== Drosophila melanogaster Prp4k – Serine/threonine-protein kinase PRP4 homolog ==

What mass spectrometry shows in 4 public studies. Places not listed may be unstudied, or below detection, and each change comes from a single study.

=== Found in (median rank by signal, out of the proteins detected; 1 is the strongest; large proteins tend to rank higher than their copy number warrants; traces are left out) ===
- prepupa: #4200 of 6900 (1 study)

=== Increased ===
- P. entomophila infection (6 h) vs uninfected [dissected guts of adult male Drosophila melanogaster]: 2× (n=5)
- P. entomophila infection (16 h) vs uninfected [dissected guts of adult male Drosophila melanogaster]: 2× (n=5)

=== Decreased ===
- additional heterozygous Xrp1 M2-73 mutation vs RpS3 heterozygous mutant alone [wing imaginal discs of third-instar larvae of Drosophila melanogaster]: 1.6× (n=3)

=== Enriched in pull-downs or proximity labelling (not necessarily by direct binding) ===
- UV crosslinked vs non-crosslinked [oligo-dT polyA+ RNA pull-downs from Drosophila S2 cells]: 4.5× (n=3)
- formaldehyde crosslinked vs non-crosslinked [oligo-dT polyA+ RNA pull-downs from Drosophila S2 cells]: 5.8× (n=3)